## 5572366 – Endophilin b in Aedes aegypti [A0A6I8TJZ3]

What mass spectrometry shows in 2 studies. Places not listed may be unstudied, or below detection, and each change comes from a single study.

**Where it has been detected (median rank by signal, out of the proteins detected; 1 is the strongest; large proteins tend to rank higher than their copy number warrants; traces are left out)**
- testis (Aedes aegypti with Wolbachia pipientis) — rank 910 of 2400 (1 study)
- Aag-2 cells (Aedes aegypti with Chikungunya virus) — rank 700 of 1300 (1 study)
- Aag-2 cells — rank 970 of 1400 (1 study)

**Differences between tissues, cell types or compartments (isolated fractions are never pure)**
- early embryo vs testis, in Aedes aegypti: quantified only in testis (n=3)